Title: Proteins in the extracellular vesicle pellet from human DiFi colorectal cancer cells grown in 2D culture [1-295 of 1772]

DiFi is a human colorectal cancer cell line known for a highly amplified EGFR gene. Cells on plastic plates were switched to serum-free medium for 48 hours. The conditioned medium was cleared of cells and debris, and extracellular vesicles were pelleted by ultracentrifugation. This pellet is the vesicle-rich fraction, separate from the smaller non-vesicular nanoparticles called exomeres and supermeres.

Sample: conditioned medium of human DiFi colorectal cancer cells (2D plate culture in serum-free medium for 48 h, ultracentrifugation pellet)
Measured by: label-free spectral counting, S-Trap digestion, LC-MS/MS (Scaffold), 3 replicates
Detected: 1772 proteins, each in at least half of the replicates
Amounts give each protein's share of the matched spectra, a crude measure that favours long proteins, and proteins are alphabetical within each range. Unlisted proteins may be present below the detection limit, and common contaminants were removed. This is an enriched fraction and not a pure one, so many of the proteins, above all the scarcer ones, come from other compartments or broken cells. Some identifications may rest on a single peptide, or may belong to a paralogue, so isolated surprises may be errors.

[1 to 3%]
ACTB (Actin, cytoplasmic 1) [P60709]: usual location: cytoplasm and cytoskeleton; EGFR (Epidermal growth factor receptor) [P00533]: usual location: cell membrane and endoplasmic reticulum; FASN (Fatty acid synthase) [P49327]: usual location: cytoplasm and melanosome.

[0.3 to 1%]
CAD (Multifunctional protein CAD) [P27708]: usual location: cytoplasm and nucleus; CEMIP (Cell migration-inducing and hyaluronan-binding protein) [Q8WUJ3]: usual location: nucleus and cytoplasm; CLTC (Clathrin heavy chain 1) [Q00610]: usual location: cytoplasmic vesicle membrane and membrane; DHX9 (ATP-dependent RNA helicase A) [Q08211]: usual location: nucleus and nucleoplasm; DPEP1 (Dipeptidase 1) [P16444]: usual location: apical cell membrane and cell projection; DYNC1H1 (Cytoplasmic dynein 1 heavy chain 1) [Q14204]: usual location: cytoplasm and cytoskeleton; EEF1A1 (Elongation factor 1-alpha 1) [P68104]: usual location: cytoplasm and nucleus; EEF1G (Elongation factor 1-gamma) [P26641]; EEF2 (Elongation factor 2) [P13639]: usual location: cytoplasm and nucleus; EPRS1 (Bifunctional glutamate/proline--tRNA ligase) [P07814]: usual location: cytoplasm and cytosol; GANAB (Neutral alpha-glucosidase AB) [Q14697]: usual location: endoplasmic reticulum and Golgi; GAPDH (Glyceraldehyde-3-phosphate dehydrogenase) [P04406]: usual location: cytoplasm and cytosol; HSP90AA1 (Heat shock protein HSP 90-alpha) [P07900]: usual location: nucleus and cytoplasm; HSP90AB1 (Heat shock protein HSP 90-beta) [P08238]: usual location: cytoplasm and melanosome; HSPG2 (Basement membrane-specific heparan sulfate proteoglycan core protein) [P98160]: usual location: secreted and extracellular space; ITGA6 (Integrin alpha-6) [P23229]: usual location: cell membrane; ITGB4 (Integrin beta-4) [P16144]: usual location: cell membrane and cell junction; LANCL2 (LanC-like protein 2) [Q9NS86]: usual location: nucleus and cytoplasm; LGALS3BP (Galectin-3-binding protein) [Q08380]: usual location: secreted and extracellular space; MVP (Major vault protein) [Q14764]: usual location: cytoplasm and nucleus; MYH14 (Myosin-14) [Q7Z406]; MYH9 (Myosin-9) [P35579]: usual location: cytoplasm and cytoskeleton; PDCD6IP (Programmed cell death 6-interacting protein) [Q8WUM4]: usual location: cytoplasm and cytosol.
PKM (Pyruvate kinase PKM) [P14618]: usual location: cytoplasm and nucleus; PRKDC (DNA-dependent protein kinase catalytic subunit) [P78527]: usual location: nucleus and nucleolus; SDCBP (Syntenin-1) [O00560]: usual location: cell junction and focal adhesion; SNRNP200 (U5 small nuclear ribonucleoprotein 200 kDa helicase) [O75643]: usual location: nucleus; TGFBI (Transforming growth factor-beta-induced protein ig-h3) [Q15582]: usual location: secreted and extracellular space; TUBA1A (Tubulin alpha-1A chain) [Q71U36]: usual location: cytoplasm and cytoskeleton; TUBA1B (Tubulin alpha-1B chain) [P68363]: usual location: cytoplasm and cytoskeleton; TUBA1C (Tubulin alpha-1C chain) [Q9BQE3]: usual location: cytoplasm and cytoskeleton; TUBA4A (Tubulin alpha-4A chain) [P68366]: usual location: cytoplasm and cytoskeleton; TUBB (Tubulin beta chain) [P07437]: usual location: cytoplasm and cytoskeleton; TUBB3 (Tubulin beta-3 chain) [Q13509]: usual location: cytoplasm and cytoskeleton; TUBB4A (Tubulin beta-4A chain) [P04350]: usual location: cytoplasm and cytoskeleton; TUBB4B (Tubulin beta-4B chain) [P68371]: usual location: cytoplasm and cytoskeleton; UBA1 (Ubiquitin-like modifier-activating enzyme 1) [P22314]: usual location: cytoplasm and mitochondrion; VCP (Transitional endoplasmic reticulum ATPase) [P55072]: usual location: cytoplasm and cytosol.

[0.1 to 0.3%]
AARS1 (Alanine--tRNA ligase, cytoplasmic) [P49588]: usual location: cytoplasm and nucleus; ACLY (ATP-citrate synthase) [P53396]: usual location: cytoplasm and cytosol; ACTBL2 (Beta-actin-like protein 2) [Q562R1]: usual location: cytoplasm and cytoskeleton; ACTN1 (Alpha-actinin-1) [P12814]: usual location: cytoplasm and cytoskeleton; ACTN4 (Alpha-actinin-4) [O43707]: usual location: nucleus and cytoplasm; ADAM10 (Disintegrin and metalloproteinase domain-containing protein 10) [O14672]: usual location: cell membrane and Golgi; AGRN (Agrin) [O00468]: usual location: secreted and extracellular space; AHCY (Adenosylhomocysteinase) [P23526]: usual location: cytoplasm and melanosome; ALDH16A1 (Aldehyde dehydrogenase family 16 member A1) [Q8IZ83]; ALDH1A1 (Aldehyde dehydrogenase 1A1) [P00352]: usual location: cytoplasm and cytosol; ANXA2 (Annexin A2) [P07355]: usual location: secreted and extracellular space; AOC1 (Diamine oxidase [copper-containing]) [P19801]: usual location: secreted and extracellular space; AP2A1 (AP-2 complex subunit alpha-1) [O95782]: usual location: cell membrane and membrane; AP2B1 (AP-2 complex subunit beta) [P63010]: usual location: cell membrane and membrane; ARRDC1 (Arrestin domain-containing protein 1) [Q8N5I2]: usual location: cell membrane; ASS1 (Argininosuccinate synthase) [P00966]: usual location: cytoplasm and cytosol; ATIC (Bifunctional purine biosynthesis protein ATIC) [P31939]: usual location: cytoplasm and cytosol; ATP1A1 (Sodium/potassium-transporting ATPase subunit alpha-1) [P05023]: usual location: cell membrane and basolateral cell membrane; ATP5F1B (ATP synthase F(1) complex subunit beta, mitochondrial) [P06576]: usual location: mitochondrion; BMP4 (Bone morphogenetic protein 4) [P12644]: usual location: secreted and extracellular space; CAP1 (Adenylyl cyclase-associated protein 1) [Q01518]: usual location: cell membrane.
CAPN5 (Calpain-5) [O15484]; CASK (Peripheral plasma membrane protein CASK) [O14936]: usual location: nucleus and cytoplasm; CCT2 (T-complex protein 1 subunit beta) [P78371]: usual location: cytoplasm; CCT3 (T-complex protein 1 subunit gamma) [P49368]: usual location: cytoplasm; CCT4 (T-complex protein 1 subunit delta) [P50991]: usual location: cytoplasm and melanosome; CCT5 (T-complex protein 1 subunit epsilon) [P48643]: usual location: cytoplasm and cytoskeleton; CCT6A (T-complex protein 1 subunit zeta) [P40227]: usual location: cytoplasm; CCT7 (T-complex protein 1 subunit eta) [Q99832]: usual location: cytoplasm; CCT8 (T-complex protein 1 subunit theta) [P50990]: usual location: cytoplasm and cytoskeleton; CD81 (CD81 antigen) [P60033]: usual location: cell membrane and basolateral cell membrane; CD9 (CD9 antigen) [P21926]: usual location: cell membrane and membrane; CDH17 (Cadherin-17) [Q12864]: usual location: cell membrane; COPA (Coatomer subunit alpha) [P53621]: usual location: cytoplasm and Golgi; COPB1 (Coatomer subunit beta) [P53618]: usual location: cytoplasm and Golgi; COPB2 (Coatomer subunit beta') [P35606]: usual location: cytoplasm and cytosol; COPG1 (Coatomer subunit gamma-1) [Q9Y678]: usual location: cytoplasm and Golgi; CSE1L (Exportin-2) [P55060]: usual location: cytoplasm and nucleus; CTNNB1 (Catenin beta-1) [P35222]: usual location: cytoplasm and nucleus; CTSH (Pro-cathepsin H) [P09668]: usual location: lysosome; CYFIP1 (Cytoplasmic FMR1-interacting protein 1) [Q7L576]: usual location: cytoplasm and perinuclear region; DARS1 (Aspartate--tRNA ligase, cytoplasmic) [P14868]: usual location: cytoplasm and cytosol.
DDX17 (Probable ATP-dependent RNA helicase DDX17) [Q92841]: usual location: nucleus and nucleolus; DHX15 (ATP-dependent RNA helicase DHX15) [O43143]: usual location: nucleus and nucleolus; DIP2B (Disco-interacting protein 2 homolog B) [Q9P265]: usual location: cell projection and dendrite; ECPAS (Proteasome adapter and scaffold protein ECM29) [Q5VYK3]: usual location: endoplasmic reticulum and endosome; EIF3A (Eukaryotic translation initiation factor 3 subunit A) [Q14152]: usual location: cytoplasm; EIF4A1 (Eukaryotic initiation factor 4A-I) [P60842]: usual location: cytoplasm and perinuclear region; EIF4A3 (Eukaryotic initiation factor 4A-III) [P38919]: usual location: nucleus and cytoplasm; ENO1 (Alpha-enolase) [P06733]: usual location: cytoplasm and cell membrane; EPCAM (Epithelial cell adhesion molecule) [P16422]: usual location: lateral cell membrane and cell junction; EPHB2 (Ephrin type-B receptor 2) [P29323]: usual location: cell membrane and cell projection; FAT1 (Protocadherin Fat 1) [Q14517]: usual location: cell membrane and nucleus; FLNA (Filamin-A) [P21333]: usual location: cytoplasm and cell cortex; FLNB (Filamin-B) [O75369]: usual location: cytoplasm and cell cortex; GARS1 (Glycine--tRNA ligase) [P41250]: usual location: cytoplasm and cell projection; GART (Trifunctional purine biosynthetic protein adenosine-3) [P22102]; GCN1 (Stalled ribosome sensor GCN1) [Q92616]: usual location: cytoplasm; GFPT1 (Glutamine--fructose-6-phosphate aminotransferase [isomerizing] 1) [Q06210]; GMDS (GDP-mannose 4,6 dehydratase) [O60547]; GMPS (GMP synthase [glutamine-hydrolyzing]) [P49915]: usual location: cytoplasm and cytosol; GPA33 (Cell surface A33 antigen) [Q99795]: usual location: membrane; GRB2 (Growth factor receptor-bound protein 2) [P62993]: usual location: nucleus and cytoplasm.
H2BC21 (Histone H2B type 2-E) [Q16778]: usual location: nucleus and chromosome; H2BC4 (Histone H2B type 1-C/E/F/G/I) [P62807]: usual location: nucleus and chromosome; H3C15 (Histone H3.2) [Q71DI3]: usual location: nucleus and chromosome; H4C1 (Histone H4) [P62805]: usual location: nucleus and chromosome; HSPA1A (Heat shock 70 kDa protein 1A) [P0DMV8]: usual location: cytoplasm and nucleus; HSPA8 (Heat shock cognate 71 kDa protein) [P11142]: usual location: cytoplasm and melanosome; HSPH1 (Heat shock protein 105 kDa) [Q92598]: usual location: cytoplasm; IARS1 (Isoleucine--tRNA ligase, cytoplasmic) [P41252]: usual location: cytoplasm and cytosol; IGSF8 (Immunoglobulin superfamily member 8) [Q969P0]: usual location: cell membrane; IPO5 (Importin-5) [O00410]: usual location: cytoplasm and nucleus; IPO7 (Importin-7) [O95373]: usual location: cytoplasm and nucleus; IQGAP1 (Ras GTPase-activating-like protein IQGAP1) [P46940]: usual location: cell membrane and nucleus; ITGA2 (Integrin alpha-2) [P17301]: usual location: membrane; ITGAV (Integrin alpha-V) [P06756]: usual location: cell membrane and cell junction; ITGB1 (Integrin beta-1) [P05556]: usual location: cell membrane and cell projection; JUP (Junction plakoglobin) [P14923]: usual location: cell junction and adherens junction; KIF5B (Kinesin-1 heavy chain) [P33176]: usual location: cytoplasm and cytoskeleton; KL (Klotho) [Q9UEF7]: usual location: cell membrane and apical cell membrane; KPNB1 (Importin subunit beta-1) [Q14974]: usual location: cytoplasm and nucleus; LAMA5 (Laminin subunit alpha-5) [O15230]: usual location: secreted and extracellular space; LAMC1 (Laminin subunit gamma-1) [P11047]: usual location: secreted and extracellular space.
LARS1 (Leucine--tRNA ligase, cytoplasmic) [Q9P2J5]: usual location: cytoplasm; MARS1 (Methionine--tRNA ligase, cytoplasmic) [P56192]: usual location: cytoplasm and cytosol; MCM2 (DNA replication licensing factor MCM2) [P49736]: usual location: nucleus and chromosome; MCM3 (DNA replication licensing factor MCM3) [P25205]: usual location: nucleus and chromosome; MCM4 (DNA replication licensing factor MCM4) [P33991]: usual location: nucleus and chromosome; MCM5 (DNA replication licensing factor MCM5) [P33992]: usual location: nucleus and chromosome; MCM7 (DNA replication licensing factor MCM7) [P33993]: usual location: nucleus and chromosome; MELTF (Melanotransferrin) [P08582]: usual location: cell membrane; MET (Hepatocyte growth factor receptor) [P08581]: usual location: membrane and secreted; MME (Neprilysin) [P08473]: usual location: cell membrane; MTHFD1 (C-1-tetrahydrofolate synthase, cytoplasmic) [P11586]: usual location: cytoplasm; MUC13 (Mucin-13) [Q9H3R2]: usual location: cell membrane and apical cell membrane; MYO6 (Unconventional myosin-VI) [Q9UM54]: usual location: Golgi and nucleus; NCBP1 (Nuclear cap-binding protein subunit 1) [Q09161]: usual location: nucleus and cytoplasm; NCKAP1 (Nck-associated protein 1) [Q9Y2A7]: usual location: cell membrane and cell projection; NOTCH1 (Neurogenic locus notch homolog protein 1) [P46531]: usual location: cell membrane and late endosome membrane; NPNT (Nephronectin) [Q6UXI9]: usual location: secreted and extracellular space; NT5E (5'-nucleotidase) [P21589]: usual location: cell membrane; PARP4 (Protein mono-ADP-ribosyltransferase PARP4) [Q9UKK3]: usual location: cytoplasm and nucleus; PCSK9 (Proprotein convertase subtilisin/kexin type 9) [Q8NBP7]: usual location: cytoplasm and secreted; PDS5B (Sister chromatid cohesion protein PDS5 homolog B) [Q9NTI5]: usual location: nucleus.
PFKL (ATP-dependent 6-phosphofructokinase, liver type) [P17858]: usual location: cytoplasm; PGK1 (Phosphoglycerate kinase 1) [P00558]: usual location: cytoplasm and cytosol; PLEC (Plectin) [Q15149]: usual location: cytoplasm and cytoskeleton; PLOD1 (Procollagen-lysine,2-oxoglutarate 5-dioxygenase 1) [Q02809]: usual location: rough endoplasmic reticulum membrane; PPP1CA (Serine/threonine-protein phosphatase PP1-alpha catalytic subunit) [P62136]: usual location: cytoplasm and nucleus; PPP1CB (Serine/threonine-protein phosphatase PP1-beta catalytic subunit) [P62140]: usual location: cytoplasm and nucleus; PPP1CC (Serine/threonine-protein phosphatase PP1-gamma catalytic subunit) [P36873]: usual location: cytoplasm and nucleus; PPP2R1A (Serine/threonine-protein phosphatase 2A 65 kDa regulatory subunit A alpha isoform) [P30153]: usual location: cytoplasm and nucleus; PRMT1 (Protein arginine N-methyltransferase 1) [Q99873]: usual location: nucleus and nucleoplasm; PRMT5 (Protein arginine N-methyltransferase 5) [O14744]: usual location: cytoplasm and nucleus; PROM1 (Prominin-1) [O43490]: usual location: apical cell membrane and cell projection; PRPF8 (Pre-mRNA-processing-splicing factor 8) [Q6P2Q9]: usual location: nucleus; PRSS23 (Serine protease 23) [O95084]: usual location: secreted; PSMA1 (Proteasome subunit alpha type-1) [P25786]: usual location: cytoplasm and nucleus; PSMC2 (26S proteasome regulatory subunit 7) [P35998]: usual location: cytoplasm; PSMC3 (26S proteasome regulatory subunit 6A) [P17980]: usual location: cytoplasm and nucleus; PSMC5 (26S proteasome regulatory subunit 8) [P62195]: usual location: cytoplasm and nucleus; PSMD1 (26S proteasome non-ATPase regulatory subunit 1) [Q99460]; PSMD12 (26S proteasome non-ATPase regulatory subunit 12) [O00232]; PSMD2 (26S proteasome non-ATPase regulatory subunit 2) [Q13200]; PSMD3 (26S proteasome non-ATPase regulatory subunit 3) [O43242].
PSMD6 (26S proteasome non-ATPase regulatory subunit 6) [Q15008]; PTGFRN (Prostaglandin F2 receptor negative regulator) [Q9P2B2]: usual location: endoplasmic reticulum and Golgi; PYGB (Glycogen phosphorylase, brain form) [P11216]; QARS1 (Glutamine--tRNA ligase) [P47897]: usual location: cytoplasm and cytosol; QSOX1 (Sulfhydryl oxidase 1) [O00391]: usual location: Golgi and secreted; RACK1 (Small ribosomal subunit protein RACK1) [P63244]: usual location: cell membrane and cytoplasm; RARS1 (Arginine--tRNA ligase, cytoplasmic) [P54136]: usual location: cytoplasm and cytosol; RNPEP (Aminopeptidase B) [Q9H4A4]: usual location: secreted; RPS2 (Small ribosomal subunit protein uS5) [P15880]: usual location: cytoplasm and nucleus; RPS27A (Ubiquitin-ribosomal protein eS31 fusion protein) [P62979]: usual location: cytoplasm and nucleus; RPS3 (Small ribosomal subunit protein uS3) [P23396]: usual location: cytoplasm and nucleus; RPS4X (Small ribosomal subunit protein eS4, X isoform) [P62701]: usual location: cytoplasm and nucleus; RPSA (Small ribosomal subunit protein uS2) [P08865]: usual location: cell membrane and cytoplasm; RRM1 (Ribonucleoside-diphosphate reductase large subunit) [P23921]: usual location: cytoplasm; RUVBL1 (RuvB-like 1) [Q9Y265]: usual location: nucleus and nucleoplasm; RUVBL2 (RuvB-like 2) [Q9Y230]: usual location: nucleus and nucleoplasm; SERPINE2 (Glia-derived nexin) [P07093]: usual location: secreted and extracellular space; SF3B1 (Splicing factor 3B subunit 1) [O75533]: usual location: nucleus; SF3B3 (Splicing factor 3B subunit 3) [Q15393]: usual location: nucleus; SLC12A2 (Solute carrier family 12 member 2) [P55011]: usual location: basolateral cell membrane; SLC1A4 (Neutral amino acid transporter A) [P43007]: usual location: membrane and melanosome.
SLC1A5 (Neutral amino acid transporter B(0)) [Q15758]: usual location: cell membrane and melanosome; SLC3A2 (Amino acid transporter heavy chain SLC3A2) [P08195]: usual location: apical cell membrane and cell membrane; SLC44A1 (Choline transporter-like protein 1) [Q8WWI5]: usual location: cell membrane and mitochondrion; SMC3 (Structural maintenance of chromosomes protein 3) [Q9UQE7]: usual location: nucleus and chromosome; SND1 (Staphylococcal nuclease domain-containing protein 1) [Q7KZF4]: usual location: cytoplasm and nucleus; SPTAN1 (Spectrin alpha chain, non-erythrocytic 1) [Q13813]: usual location: cytoplasm and cytoskeleton; SPTBN1 (Spectrin beta chain, non-erythrocytic 1) [Q01082]: usual location: cytoplasm and cytoskeleton; TARS1 (Threonine--tRNA ligase 1, cytoplasmic) [P26639]: usual location: cytoplasm; TCP1 (T-complex protein 1 subunit alpha) [P17987]: usual location: cytoplasm and cytosol; TFRC (Transferrin receptor protein 1) [P02786]: usual location: cell membrane and melanosome; THBS1 (Thrombospondin-1) [P07996]: usual location: secreted and cell surface; TLN1 (Talin-1) [Q9Y490]: usual location: cell projection and ruffle membrane; TPP2 (Tripeptidyl-peptidase 2) [P29144]: usual location: cytoplasm and nucleus; TRYP; TTLL12 (Tubulin--tyrosine ligase-like protein 12) [Q14166]: usual location: cytoplasm and midbody; UBR4 (E3 ubiquitin-protein ligase UBR4) [Q5T4S7]: usual location: cytoplasm and cytoskeleton; UGDH (UDP-glucose 6-dehydrogenase) [O60701]; USP7 (Ubiquitin carboxyl-terminal hydrolase 7) [Q93009]: usual location: nucleus and cytoplasm; USP9X (Ubiquitin carboxyl-terminal hydrolase 9X) [Q93008]: usual location: cytoplasm and cytosol; VARS1 (Valine--tRNA ligase) [P26640]; VIL1 (Villin-1) [P09327]: usual location: cytoplasm and cytoskeleton.
VPS35 (Vacuolar protein sorting-associated protein 35) [Q96QK1]: usual location: cytoplasm and membrane; XPO1 (Exportin-1) [O14980]: usual location: cytoplasm and nucleus; XRCC5 (X-ray repair cross-complementing protein 5) [P13010]: usual location: nucleus and nucleolus; XRCC6 (X-ray repair cross-complementing protein 6) [P12956]: usual location: nucleus and chromosome.

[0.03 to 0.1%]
ABCE1 (ATP-binding cassette sub-family E member 1) [P61221]: usual location: cytoplasm and mitochondrion; ACTR1A (Alpha-centractin) [P61163]: usual location: cytoplasm and cytoskeleton; ACTR2 (Actin-related protein 2) [P61160]: usual location: cytoplasm and cytoskeleton; ACTR3 (Actin-related protein 3) [P61158]: usual location: cytoplasm and cytoskeleton; ADGRE5 (Adhesion G protein-coupled receptor E5) [P48960]: usual location: cell membrane and secreted; AP1B1 (AP-1 complex subunit beta-1) [Q10567]: usual location: Golgi and cytoplasmic vesicle; CAND1 (Cullin-associated NEDD8-dissociated protein 1) [Q86VP6]: usual location: cytoplasm and nucleus; CAPN1 (Calpain-1 catalytic subunit) [P07384]: usual location: cytoplasm and cell membrane; CFL1 (Cofilin-1) [P23528]: usual location: nucleus and cytoplasm; CLIC1 (Chloride intracellular channel protein 1) [O00299]: usual location: nucleus and cytoplasm; CLUH (Clustered mitochondria protein homolog) [O75153]: usual location: cytoplasm and cytoplasmic granule; CNDP2 (Cytosolic non-specific dipeptidase) [Q96KP4]: usual location: cytoplasm.
CPSF1 (Cleavage and polyadenylation specificity factor subunit 1) [Q10570]: usual location: nucleus and nucleoplasm; CTSD (Cathepsin D) [P07339]: usual location: lysosome and melanosome; CUL4A (Cullin-4A) [Q13619]; DDX5 (Probable ATP-dependent RNA helicase DDX5) [P17844]: usual location: nucleus and nucleolus; DIS3 (Exosome complex exonuclease RRP44) [Q9Y2L1]: usual location: cytoplasm and nucleus; DNAJB11 (DnaJ homolog subfamily B member 11) [Q9UBS4]: usual location: endoplasmic reticulum; DNPEP (Aspartyl aminopeptidase) [Q9ULA0]: usual location: cytoplasm; DPP4 (Dipeptidyl peptidase 4) [P27487]: usual location: secreted and cell membrane; EIF2S3 (Eukaryotic translation initiation factor 2 subunit 3) [P41091]: usual location: cytoplasm and cytosol; EIF3B (Eukaryotic translation initiation factor 3 subunit B) [P55884]: usual location: cytoplasm and stress granule; EIF3C (Eukaryotic translation initiation factor 3 subunit C) [Q99613]: usual location: cytoplasm; EIF3E (Eukaryotic translation initiation factor 3 subunit E) [P60228]: usual location: cytoplasm and nucleus.
EIF3L (Eukaryotic translation initiation factor 3 subunit L) [Q9Y262]: usual location: cytoplasm; EML4 (Echinoderm microtubule-associated protein-like 4) [Q9HC35]: usual location: cytoplasm and cytoskeleton; EPHA2 (Ephrin type-A receptor 2) [P29317]: usual location: cell membrane and cell projection; ERBB2 (Receptor tyrosine-protein kinase erbB-2) [P04626]: usual location: cell membrane and cell projection; FARSA (Phenylalanine--tRNA ligase alpha subunit) [Q9Y285]: usual location: cytoplasm; FERMT1 (Fermitin family homolog 1) [Q9BQL6]: usual location: cytoplasm and cytoskeleton; GNB2 (Guanine nucleotide-binding protein G(I)/G(S)/G(T) subunit beta-2) [P62879]: usual location: cytoplasm and perinuclear region; HDAC2 (Histone deacetylase 2) [Q92769]: usual location: nucleus and cytoplasm; HNRNPL (Heterogeneous nuclear ribonucleoprotein L) [P14866]: usual location: nucleus and nucleoplasm; HNRNPU (Heterogeneous nuclear ribonucleoprotein U) [Q00839]: usual location: nucleus and chromosome; HNRNPUL2 (Heterogeneous nuclear ribonucleoprotein U-like protein 2) [Q1KMD3]: usual location: nucleus; IMPDH2 (Inosine-5'-monophosphate dehydrogenase 2) [P12268]: usual location: cytoplasm and nucleus.
ITGB5 (Integrin beta-5) [P18084]: usual location: cell membrane; KRT8 (Keratin, type II cytoskeletal 8) [P05787]: usual location: cytoplasm and nucleus; LAMB1 (Laminin subunit beta-1) [P07942]: usual location: secreted and extracellular space; LAP3 (Cytosol aminopeptidase) [P28838]: usual location: cytoplasm; LCP1 (Plastin-2) [P13796]: usual location: cytoplasm and cytoskeleton; LGALS4 (Galectin-4) [P56470]; LY75 (Lymphocyte antigen 75) [O60449]: usual location: membrane; MCM6 (DNA replication licensing factor MCM6) [Q14566]: usual location: nucleus and chromosome; MYO1B (Unconventional myosin-Ib) [O43795]; NAA15 (N-alpha-acetyltransferase 15, NatA auxiliary subunit) [Q9BXJ9]: usual location: cytoplasm and nucleus; NAPRT (Nicotinate phosphoribosyltransferase) [Q6XQN6]: usual location: cytoplasm and cytosol; NARS1 (Asparagine--tRNA ligase, cytoplasmic) [O43776]: usual location: cytoplasm.
NOP56 (Nucleolar protein 56) [O00567]: usual location: nucleus and nucleolus; NPEPPS (Puromycin-sensitive aminopeptidase) [P55786]: usual location: cytoplasm and cytosol; NQO1 (NAD(P)H dehydrogenase [quinone] 1) [P15559]: usual location: cytoplasm and cytosol; NUP205 (Nuclear pore complex protein Nup205) [Q92621]: usual location: nucleus and nuclear pore complex; PDXK (Pyridoxal kinase) [O00764]: usual location: cytoplasm and cytosol; PKP2 (Plakophilin-2) [Q99959]: usual location: nucleus and cell junction; PLOD3 (Multifunctional procollagen lysine hydroxylase and glycosyltransferase LH3) [O60568]: usual location: rough endoplasmic reticulum and endoplasmic reticulum; PLXNB2 (Plexin-B2) [O15031]: usual location: cell membrane; PPP2CA (Serine/threonine-protein phosphatase 2A catalytic subunit alpha isoform) [P67775]: usual location: cytoplasm and nucleus; PSMB1 (Proteasome subunit beta type-1) [P20618]: usual location: cytoplasm and nucleus; PSMC1 (26S proteasome regulatory subunit 4) [P62191]: usual location: cytoplasm and nucleus; PSMC4 (26S proteasome regulatory subunit 6B) [P43686]: usual location: cytoplasm and nucleus.
PSMC6 (26S proteasome regulatory subunit 10B) [P62333]: usual location: cytoplasm and nucleus; PSMD13 (26S proteasome non-ATPase regulatory subunit 13) [Q9UNM6]; RAN (GTP-binding nuclear protein Ran) [P62826]: usual location: nucleus and cytoplasm; RBBP7 (Histone-binding protein RBBP7) [Q16576]: usual location: nucleus; RCC2 (Protein RCC2) [Q9P258]: usual location: nucleus and nucleolus; RHOA (Transforming protein RhoA) [P61586]: usual location: cell membrane and cytoplasm; RPL4 (Large ribosomal subunit protein uL4) [P36578]: usual location: cytoplasm; RPL7A (Large ribosomal subunit protein eL8) [P62424]: usual location: cytoplasm; RPLP0 (Large ribosomal subunit protein uL10) [P05388]: usual location: nucleus and cytoplasm; RPS16 (Small ribosomal subunit protein uS9) [P62249]: usual location: cytoplasm and nucleus; RPS3A (Small ribosomal subunit protein eS1) [P61247]: usual location: cytoplasm and nucleus; RTCB (RNA-splicing ligase RtcB homolog) [Q9Y3I0]: usual location: nucleus and cytoplasm.
SORD (Sorbitol dehydrogenase) [Q00796]: usual location: mitochondrion and cell projection; ST14 (Suppressor of tumorigenicity 14 protein) [Q9Y5Y6]: usual location: membrane; THOC2 (THO complex subunit 2) [Q8NI27]: usual location: nucleus and cytoplasm; TSPAN8 (Tetraspanin-8) [P19075]: usual location: cell membrane; UPF1 (Regulator of nonsense transcripts 1) [Q92900]: usual location: cytoplasm and p-body; VWA2 (von Willebrand factor A domain-containing protein 2) [Q5GFL6]: usual location: secreted; WDR1 (WD repeat-containing protein 1) [O75083]: usual location: cytoplasm and cytoskeleton; XPO7 (Exportin-7) [Q9UIA9]: usual location: cytoplasm and nucleus; YWHAB (14-3-3 protein beta/alpha) [P31946]: usual location: cytoplasm and melanosome; YWHAQ (14-3-3 protein theta) [P27348]: usual location: cytoplasm.

EGFR ranks among the most abundant proteins, which fits the amplified receptor in this line. Typical exosome-associated proteins are prominent, including syntenin-1 (SDCBP), ALIX (PDCD6IP), PTGFRN, and the integrin alpha-6/beta-4 pair. Major vault protein and large cytoplasmic proteins such as clathrin and fatty acid synthase are also abundant, so a simple ultracentrifugation pellet carries more than vesicles.